## Serum metabolites of children in Burkina Faso during Plasmodium falciparum infection, positive-ion reversed-phase LC-MS

The children in this cohort lived in a malaria-endemic area of Burkina Faso and were enrolled free of infection. They were sampled again once Plasmodium falciparum parasites were present in the blood, during the stage in which the parasite multiplies inside red blood cells. Serum metabolites were measured on an untargeted platform, and this list comes from the reversed-phase method in positive ion mode.

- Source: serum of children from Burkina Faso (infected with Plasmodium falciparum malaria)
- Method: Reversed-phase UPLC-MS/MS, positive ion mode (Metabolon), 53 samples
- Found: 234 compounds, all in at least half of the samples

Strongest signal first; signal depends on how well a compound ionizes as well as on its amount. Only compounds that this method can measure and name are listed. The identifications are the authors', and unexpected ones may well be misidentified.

- Glutamine
- Proline
- Valine
- Phenylalanine
- Betaine
- Carnitine
- Leucine
- Arginine
- Alanine
- Isoleucine
- Creatinine
- Lysine
- Glutamic acid
- Threonine
- Tryptophan
- Ornithine
- Choline
- Methionine
- alpha-Tocopherol
- Tyrosine
- Asparagine
- Cholesterol
- Citrulline
- CAR 2:0
- Serine
- Urea
- Creatine
- Glycine
- Taurine
- trans-4-Hydroxyproline
- Glycerophosphocholine
- Aspartic acid
- Cystine
- ADMA or SDMA
- Pipecolic acid
- Trigonelline
- Deoxycarnitine
- Bilirubin
- 3-Methylhistidine
- Pro-Hyp-Pro
- Citric acid
- 2-Aminobutyric acid
- Trimethylamine N-oxide
- gamma-Tocopherol or beta-Tocopherol
- CAR 3:0
- gamma-Glutamylglutamine
- Dimethylglycine
- N6-Methyllysine
- Cysteinylglycine disulfide (tentative)
- Tryptophan betaine
- N,N,N-Trimethyl-alanylproline betaine
- N6,N6-Dimethyllysine
- Kynurenine
- Stachydrine
- N6,N6,N6-Trimethyllysine
- Phosphate
- 2-Piperidinone
- 5-Aminovaleric acid betaine
- CAR 18:1
- Linoleoylcholine (tentative)
- Homoarginine
- Palmitoylcholine
- CAR 16:0
- Pyroglutamine (tentative)
- Methionine sulfoxide
- CAR 4:0
- 1-Methylhistidine
- CAR 18:2 (tentative)
- S-Methylcysteine sulfoxide
- Serotonin
- N-Acetylisoputreanine
- 3-Aminoisobutyric acid
- Hypotaurine
- Glycylvaline
- Arachidonoylcholine
- Stearoylcholine (tentative)
- Oleoylcholine
- Bilirubin (tentative)
- beta-Cryptoxanthin
- Glycerophosphoethanolamine
- Retinol
- N-Acetylglycine
- N-Methylproline
- CAR 10:0
- Ergothioneine
- Thioproline
- 7-Methylguanine
- CAR 5:0
- beta-Alanine
- 2-Aminoheptanoic acid
- CAR 18:0
- N-Acetylglucosamine or N-Acetylgalactosamine
- N-Methylpipecolic acid
- Sarcosine
- gamma-Glutamylglycine
- CAR 8:0
- Glycodeoxycholic acid
- N1-Methyl-2-pyridone-5-carboxamide
- Cysteine
- Sphingosine 1-phosphate
- CAR 10:1
- Imidazolelactic acid
- 1-Methyl-4-imidazoleacetic acid
- CAR 14:1 (tentative)
- 1-Methyladenosine
- CAR 12:1
- Urocanic acid
- N1-Acetylspermidine or N8-Acetylspermidine
- 5-Hydroxylysine
- N-Monomethylarginine
- N-Acetylputrescine
- Dihomo-linolenoylcholine
- N-Acetylarginine
- Biliverdin
- Heme
- Sphingosine
- N-Acetylneuraminic acid
- gamma-Glutamyllysine
- gamma-Glutamylserine
- Methionine sulfone
- Nicotinamide
- gamma-Glutamylleucine
- 3-Ureidopropionic acid
- CAR 16:1 (tentative)
- 3-Methoxytyrosine
- 5-Methylthioribose (tentative)
- CAR 26:0 (tentative)
- CAR 24:0 (tentative)
- Indole-3-carboxaldehyde
- 1-Pyrroline-5-carboxylic acid
- 1-Ribosylimidazoleacetic acid (tentative)
- 2'-O-Methylcytidine
- Cysteinylglycine
- Docosahexaenoylcholine
- CAR 14:0
- Cysteinylglycine disulfide
- 4-Guanidinobutanoic acid
- CAR 12:0
- gamma-Glutamylthreonine
- Quinolinic acid
- CAR 20:4
- gamma-Glutamylmethionine
- 2-Oxoarginine (tentative)
- 3-Amino-2-piperidone
- 2-Hydroxyglutaric acid
- Argininic acid (tentative)
- CAR 6:0
- Imidazoleacetic acid
- Succinylcarnitine
- Phosphocholine
- Phenylacetylcarnitine
- Guanosine
- Hydroxyasparagine (tentative)
- CAR 20:3 (tentative)
- gamma-Glutamylcitrulline (tentative)
- CAR 5:0;DC
- Imidazolepropionic acid
- gamma-Glutamylphenylalanine
- N-Acetylasparagine
- Spermidine
- gamma-Glutamylglutamic acid
- 1-Methylinosine
- Cholest-4-en-3-one
- Sphinganine
- Phosphoethanolamine
- Guanidoacetic acid
- Prolylglycine
- CAR 26:1 (tentative)
- Sphinganine 1-phosphate
- beta-Sitosterol
- Hercynine (tentative)
- Campesterol
- Hydroxytrimethyllysine (tentative)
- N2,N2-Dimethylguanosine
- 5'-Methylthioadenosine
- Glycerophosphoinositol (tentative)
- gamma-Glutamylhistidine
- Adenine
- Sphingadienine
- Lanthionine
- N-Acetylhistidine
- gamma-Glutamylalanine
- Formiminoglutamic acid
- N-Acetylglutamine
- CAR 18:1;DC (tentative)
- Isocitric acid
- Glycerol 3-phosphate
- Dimethyl sulfone
- N1-Methyl-4-pyridone-3-carboxamide
- Homostachydrine (tentative)
- CAR 20:2 (tentative)
- N-Acetylcitrulline
- N,N-Dimethyl-5-aminovaleric acid
- Oxindole
- Picolinic acid
- N-Acetylglutamic acid
- gamma-Glutamylisoleucine (tentative)
- 5-(Galactosylhydroxy)lysine
- CAR 6:0;DC
- S-Methylmethionine
- Carboxyethyl-GABA
- Tiglylcarnitine
- S-Allylcysteine
- 1-Methylnicotinamide
- CAR 20:0 (tentative)
- gamma-Glutamyl-2-aminobutyric acid
- Cytidine
- N1,N12-Diacetylspermine
- Cysteinesulfinic acid
- Methyl indole-3-acetate
- N2-Acetyl-N6-methyllysine
- Cysteine-glutathione disulfide
- Leucylglycine
- Cytosine
- 3-Hydroxybutyrylglycine (tentative)
- Anthranilic acid
- Glycerophosphoserine (tentative)
- 3-Methylcytidine
- Urobilin
- CAR 22:0 (tentative)
- 4-Hydroxyglutamic acid
- Phe-Gly
- CAR 9:0
- N-Carbamoylalanine
- Methylphosphate
- N-Acetylglucosaminylasparagine
- 2-Aminooctanoic acid
- S-Carboxymethylcysteine
- AMP
- S-Sulfocysteine
- Indoleacetylglutamine
- N-Acetylmethionine sulfoxide
- 1-Methyl-5-imidazoleacetic acid
- Ectoine

The most abundant compounds are amino acids such as glutamine, proline, valine and phenylalanine, together with carnitine, betaine and creatinine. Parasite-derived molecules cannot be told apart from host ones here, because the platform reports compound identities rather than their source.